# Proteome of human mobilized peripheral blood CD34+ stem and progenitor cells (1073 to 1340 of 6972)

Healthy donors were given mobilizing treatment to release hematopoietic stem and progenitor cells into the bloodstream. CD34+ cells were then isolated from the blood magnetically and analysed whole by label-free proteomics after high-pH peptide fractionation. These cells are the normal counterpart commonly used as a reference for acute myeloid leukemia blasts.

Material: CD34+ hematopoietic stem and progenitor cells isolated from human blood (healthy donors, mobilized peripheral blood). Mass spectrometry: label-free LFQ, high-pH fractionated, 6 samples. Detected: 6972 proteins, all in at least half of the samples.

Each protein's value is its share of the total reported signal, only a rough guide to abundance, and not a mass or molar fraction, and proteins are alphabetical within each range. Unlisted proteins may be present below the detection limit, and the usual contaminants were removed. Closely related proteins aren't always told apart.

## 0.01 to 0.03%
ABRACL – Costars family protein ABRACL
ACAD9 – Complex I assembly factor ACAD9, mitochondrial
ACAP1 – Arf-GAP with coiled-coil, ANK repeat and PH domain-containing protein 1
ACSF2 – Medium-chain acyl-CoA ligase ACSF2, mitochondrial
AGPS – Alkyldihydroxyacetonephosphate synthase, peroxisomal
AHCYL1 – S-adenosylhomocysteine hydrolase-like protein 1
AIP – AH receptor-interacting protein
ALDH18A1 – Delta-1-pyrroline-5-carboxylate synthase
ALDH1B1 – Aldehyde dehydrogenase X, mitochondrial
ALDH4A1 – Delta-1-pyrroline-5-carboxylate dehydrogenase, mitochondrial
AMPD2 – AMP deaminase 2
AP1M1 – AP-1 complex subunit mu-1
AQR – RNA helicase aquarius
ARHGAP17 – Rho GTPase-activating protein 17
ARID1B – AT-rich interactive domain-containing protein 1B
ASMTL – Probable bifunctional dTTP/UTP pyrophosphatase/methyltransferase protein
ATP2B4 – Plasma membrane calcium-transporting ATPase 4
ATP6V1E1 – V-type proton ATPase subunit E 1
ATXN10 – Ataxin-10
BANF1 – Barrier-to-autointegration factor
BRD4 – Bromodomain-containing protein 4
BZW1 – eIF5-mimic protein 2
CASP1 – Caspase-1
CCDC47 – PAT complex subunit CCDC47
CD59 – CD59 glycoprotein
CDV3 – Protein CDV3 homolog
CGGBP1 – CGG triplet repeat-binding protein 1
CHAMP1 – Chromosome alignment-maintaining phosphoprotein 1
CHD1L – Chromodomain-helicase-DNA-binding protein 1-like
CHMP4B – Charged multivesicular body protein 4b
CKAP4 – Cytoskeleton-associated protein 4
CLIP2 – CAP-Gly domain-containing linker protein 2
CNOT1 – CCR4-NOT transcription complex subunit 1
CNPY2 – Protein canopy homolog 2
CNPY3 – Protein canopy homolog 3
COPE – Coatomer subunit epsilon
COPG2 – Coatomer subunit gamma-2
COPS2 – COP9 signalosome complex subunit 2
COPS4 – COP9 signalosome complex subunit 4
CORO1B – Coronin-1B
CSNK2A1/CSNK2A3 – Casein kinase II subunit alpha
CSNK2B – Casein kinase II subunit beta
CSTF3 – Cleavage stimulation factor subunit 3
CTPS1 – CTP synthase 1
CUL1 – Cullin-1
CUL4B – Cullin-4B
CUX1 – Homeobox protein cut-like 1
CYC1 – Cytochrome c1, heme protein, mitochondrial
CYFIP2 – Cytoplasmic FMR1-interacting protein 2
DARS2 – Aspartate--tRNA ligase, mitochondrial
DCK – Deoxycytidine kinase
DCPS – m7GpppX diphosphatase
DDX18 – ATP-dependent RNA helicase DDX18
DDX39A – ATP-dependent RNA helicase DDX39A
DDX50 – ATP-dependent RNA helicase DDX50
DEF6 – Differentially expressed in FDCP 6 homolog
DFFA – DNA fragmentation factor subunit alpha
DGLUCY – D-glutamate cyclase, mitochondrial
DHRS4 – Dehydrogenase/reductase SDR family member 4
DIDO1 – Death-inducer obliterator 1
DLAT – Dihydrolipoyllysine-residue acetyltransferase component of pyruvate dehydrogenase complex, mitochondrial
DNAJB1 – DnaJ homolog subfamily B member 1
DNAJC13 – DnaJ homolog subfamily C member 13
DNPEP – Aspartyl aminopeptidase
DPF2 – Zinc finger protein ubi-d4
DRG1 – Developmentally-regulated GTP-binding protein 1
DYNC1LI1 – Cytoplasmic dynein 1 light intermediate chain 1
EDF1 – Endothelial differentiation-related factor 1
EEFSEC – Selenocysteine-specific elongation factor
EIF1 – Eukaryotic translation initiation factor 1
EIF1AX – Eukaryotic translation initiation factor 1A, X-chromosomal
EIF2AK2 – Interferon-induced, double-stranded RNA-activated protein kinase
EIF2S2 – Eukaryotic translation initiation factor 2 subunit 2
EIF4A2 – Eukaryotic initiation factor 4A-II
EIF4G2 – Eukaryotic translation initiation factor 4 gamma 2
ELF1 – ETS-related transcription factor Elf-1
ELOC – Elongin-C
ENO2 – Gamma-enolase
ENSA – Alpha-endosulfine
EPB41 – Protein 4.1
ERLIN1 – Erlin-1
ERP44 – Endoplasmic reticulum resident protein 44
EWSR1 – RNA-binding protein EWS
FAU – Ubiquitin-like FUBI-ribosomal protein eS30 fusion protein
FECH – Ferrochelatase, mitochondrial
FIP1L1 – Pre-mRNA 3'-end-processing factor FIP1
FKBP15 – FK506-binding protein 15
FN3KRP – Ketosamine-3-kinase
FUS – RNA-binding protein FUS
FXR1 – RNA-binding protein FXR1
GATAD2B – Transcriptional repressor p66-beta
GET3 – ATPase GET3
GLS – Glutaminase kidney isoform, mitochondrial
GMPR2 – GMP reductase 2
GNG5 – Guanine nucleotide-binding protein G(I)/G(S)/G(O) subunit gamma-5
GNL3 – Guanine nucleotide-binding protein-like 3
GPD2 – Glycerol-3-phosphate dehydrogenase, mitochondrial
GPX4 – Phospholipid hydroperoxide glutathione peroxidase GPX4
GSTM2 – Glutathione S-transferase Mu 2
GTPBP4 – GTP-binding protein 4
GYS1 – Glycogen [starch] synthase, muscle
HDGFL2 – Hepatoma-derived growth factor-related protein 2
HDHD3 – Haloacid dehalogenase-like hydrolase domain-containing protein 3
HEMGN – Hemogen
HIBCH – 3-hydroxyisobutyryl-CoA hydrolase, mitochondrial
HINT2 – Adenosine 5'-monophosphoramidase HINT2
HSDL2 – Hydroxysteroid dehydrogenase-like protein 2
IDH3A – Isocitrate dehydrogenase [NAD] subunit alpha, mitochondrial
IGF2R – Cation-independent mannose-6-phosphate receptor
IK – Protein Red
IKZF1 – DNA-binding protein Ikaros
ILK – Scaffold protein ILK
ILKAP – Integrin-linked kinase-associated serine/threonine phosphatase 2C
IPO9 – Importin-9
ISOC2 – Isochorismatase domain-containing protein 2
IST1 – IST1 homolog
ITPA – Inosine triphosphate pyrophosphatase
KDM1A – Lysine-specific histone demethylase 1A
KIF2A – Kinesin-like protein KIF2A
LAMP1 – Lysosome-associated membrane glycoprotein 1
LBR – Delta(14)-sterol reductase LBR
LCP2 – Lymphocyte cytosolic protein 2
LSM2 – U6 snRNA-associated Sm-like protein LSm2
LSM7 – U6 snRNA-associated Sm-like protein LSm7
LYAR – Cell growth-regulating nucleolar protein
LYN – Tyrosine-protein kinase Lyn
MAGOH – Protein mago nashi homolog
MAP1S – Microtubule-associated protein 1S
MAPK1 – Mitogen-activated protein kinase 1
MAPRE2 – Microtubule-associated protein RP/EB family member 2
MCTS1 – Malignant T-cell-amplified sequence 1
MDC1 – Mediator of DNA damage checkpoint protein 1
METAP1 – Methionine aminopeptidase 1
METAP2 – Methionine aminopeptidase 2
MLXIP – MLX-interacting protein
MTA1 – Metastasis-associated protein MTA1
MYO9B – Unconventional myosin-IXb
NAA50 – N-alpha-acetyltransferase 50
NAE1 – NEDD8-activating enzyme E1 regulatory subunit
NAGK – N-acetyl-D-glucosamine kinase
NAXE – NAD(P)H-hydrate epimerase
NBN – Nibrin
NCF2 – Neutrophil cytosol factor 2
NCOR1 – Nuclear receptor corepressor 1
NDUFA10 – NADH dehydrogenase [ubiquinone] 1 alpha subcomplex subunit 10, mitochondrial
NDUFS3 – NADH dehydrogenase [ubiquinone] iron-sulfur protein 3, mitochondrial
NHP2 – H/ACA ribonucleoprotein complex subunit 2
NIPBL – Nipped-B-like protein
NOMO2/NOMO3 – BOS complex subunit NOMO2
NPLOC4 – Nuclear protein localization protein 4 homolog
NUCB2 – Nucleobindin-2
NUDT5 – ADP-sugar pyrophosphatase
NUP155 – Nuclear pore complex protein Nup155
NUP88 – Nuclear pore complex protein Nup88
OXSR1 – Serine/threonine-protein kinase OSR1
PABPN1 – Polyadenylate-binding protein 2
PACSIN2 – Protein kinase C and casein kinase substrate in neurons protein 2
PAFAH1B2 – Platelet-activating factor acetylhydrolase IB subunit alpha2
PALS2 – Protein PALS2
PAPSS1 – Bifunctional 3'-phosphoadenosine 5'-phosphosulfate synthase 1
PBRM1 – Protein polybromo-1
PDCD5 – Programmed cell death protein 5
PHF3 – PHD finger protein 3
PHPT1 – 14 kDa phosphohistidine phosphatase
PICALM – Phosphatidylinositol-binding clathrin assembly protein
PIN4 – Peptidyl-prolyl cis-trans isomerase NIMA-interacting 4
PIP4K2A – Phosphatidylinositol 5-phosphate 4-kinase type-2 alpha
PLCB2 – 1-phosphatidylinositol 4,5-bisphosphate phosphodiesterase beta-2
PLEK – Pleckstrin
PLPBP – Pyridoxal phosphate homeostasis protein
PMPCA – Mitochondrial-processing peptidase subunit alpha
PNPT1 – Polyribonucleotide nucleotidyltransferase 1, mitochondrial
POLD1 – DNA polymerase delta catalytic subunit
PPIG – Peptidyl-prolyl cis-trans isomerase G
PPIH – Peptidyl-prolyl cis-trans isomerase H
PPP1R12A – Protein phosphatase 1 regulatory subunit 12A
PPP1R8 – Nuclear inhibitor of protein phosphatase 1
PPP2CA – Serine/threonine-protein phosphatase 2A catalytic subunit alpha isoform
PPP5C – Serine/threonine-protein phosphatase 5
PRCP – Lysosomal Pro-X carboxypeptidase
PRDX4 – Peroxiredoxin-4
PRPF3 – U4/U6 small nuclear ribonucleoprotein Prp3
PRPF4 – U4/U6 small nuclear ribonucleoprotein Prp4
PRPSAP2 – Phosphoribosyl pyrophosphate synthase-associated protein 2
PSMB3 – Proteasome subunit beta type-3
PSMB4 – Proteasome subunit beta type-4
PSMB9 – Proteasome subunit beta type-9
PSMD13 – 26S proteasome non-ATPase regulatory subunit 13
PSMD5 – 26S proteasome non-ATPase regulatory subunit 5
PSMD7 – 26S proteasome non-ATPase regulatory subunit 7
PTBP3 – Polypyrimidine tract-binding protein 3
PTPA – Serine/threonine-protein phosphatase 2A activator
PTPN1 – Tyrosine-protein phosphatase non-receptor type 1
PTPN11 – Tyrosine-protein phosphatase non-receptor type 11
PYGB – Glycogen phosphorylase, brain form
PYM1 – Partner of Y14 and mago
QDPR – Dihydropteridine reductase
RAB10 – Ras-related protein Rab-10
RAB6A – Ras-related protein Rab-6A
RAD21 – Double-strand-break repair protein rad21 homolog
RASAL3 – RAS protein activator like-3
RBM10 – RNA-binding protein 10
RBM15 – RNA-binding protein 15
RBM17 – Splicing factor 45
RBM26 – RNA-binding protein 26
RBM28 – RNA-binding protein 28
RBM4 – RNA-binding protein 4
RBM8A – RNA-binding protein 8A
RCN1 – Reticulocalbin-1
RDX – Radixin
RFC1 – Replication factor C subunit 1
RFC4 – Replication factor C subunit 4
RNASEH2A – Ribonuclease H2 subunit A
RNF20 – E3 ubiquitin-protein ligase BRE1A
RNF40 – E3 ubiquitin-protein ligase BRE1B
RPRD1B – Regulation of nuclear pre-mRNA domain-containing protein 1B
RPRD2 – Regulation of nuclear pre-mRNA domain-containing protein 2
RPS24 – Small ribosomal subunit protein eS24
RPS6KA1 – Ribosomal protein S6 kinase alpha-1
RRP12 – RRP12-like protein
RRP1B – Ribosomal RNA processing protein 1 homolog B
RTF1 – RNA polymerase-associated protein RTF1 homolog
S100A6 – Protein S100-A6
SAR1A – Small COPII coat GTPase SAR1A
SEC24C – Protein transport protein Sec24C
SH3BP1 – SH3 domain-binding protein 1
SH3GLB1 – Endophilin-B1
SLC25A24 – Mitochondrial adenyl nucleotide antiporter SLC25A24
SLIRP – SRA stem-loop-interacting RNA-binding protein, mitochondrial
SMARCC1 – SWI/SNF complex subunit SMARCC1
SMU1 – WD40 repeat-containing protein SMU1
SRP68 – Signal recognition particle subunit SRP68
SRPRA – Signal recognition particle receptor subunit alpha
SSBP1 – Single-stranded DNA-binding protein, mitochondrial
STING1 – Stimulator of interferon genes protein
STX7 – Syntaxin-7
SUGT1 – Protein SGT1 homolog
SUPT5H – Transcription elongation factor SPT5
SUPT6H – Transcription elongation factor SPT6
SYMPK – Symplekin
SYNE1 – Nesprin-1
TEP1 – Telomerase protein component 1
THOC2 – THO complex subunit 2
TIAL1 – Nucleolysin TIAR
TIMM9 – Mitochondrial import inner membrane translocase subunit Tim9
TMA7 – Translation machinery-associated protein 7
TMED10 – Transmembrane emp24 domain-containing protein 10
TMX1 – Thioredoxin-related transmembrane protein 1
TRAP1 – Heat shock protein 75 kDa, mitochondrial
TRIR – Telomerase RNA component interacting RNase
TSNAX – Translin-associated protein X
TUBB8 – Tubulin beta-8 chain
UBE2I – SUMO-conjugating enzyme UBC9
UBE2V1 – Ubiquitin-conjugating enzyme E2 variant 1
UNC45A – Protein unc-45 homolog A
UQCRB – Cytochrome b-c1 complex subunit 7
USP39 – Ubiquitin carboxyl-terminal hydrolase 39
VAV1 – Proto-oncogene vav
VRK1 – Serine/threonine-protein kinase VRK1
WASF2 – Actin-binding protein WASF2
WASHC2A – WASH complex subunit 2A
WBP11 – WW domain-binding protein 11
WIPF1 – WAS/WASL-interacting protein family member 1
WRNIP1 – ATPase WRNIP1
XRCC1 – DNA repair protein XRCC1
YY1 – Transcriptional repressor protein YY1
ZC3H4 – Zinc finger CCCH domain-containing protein 4
ZFR – Zinc finger RNA-binding protein